# Danio rerio copb2 (Coatomer subunit beta') [Q6JWU7]

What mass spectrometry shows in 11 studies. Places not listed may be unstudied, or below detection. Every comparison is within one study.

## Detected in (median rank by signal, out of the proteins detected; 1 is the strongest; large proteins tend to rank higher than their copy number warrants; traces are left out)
  PAC2 cells	#650 of 6400 (1 study)
  sperm	#650 of 4700 (1 study)
  larval trunk	#790 of 5700 (1 study)
  liver	#770 of 5200 (1 study)
  larva	#690 of 3700 (2 studies, 680 to 710)
  atrium	#1000 of 5300 (1 study)
  ventricle	#1100 of 5000 (1 study)
  embryo	#590 of 1500 (1 study)
  endothelial cells	#720 of 2000 (1 study)
  eye	#1400 of 2700 (1 study)

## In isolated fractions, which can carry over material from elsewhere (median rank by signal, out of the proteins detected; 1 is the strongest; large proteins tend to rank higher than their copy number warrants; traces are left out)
  lens, nucleus	#140 of 1500 (1 study)
  lens, cortex	#160 of 1600 (1 study)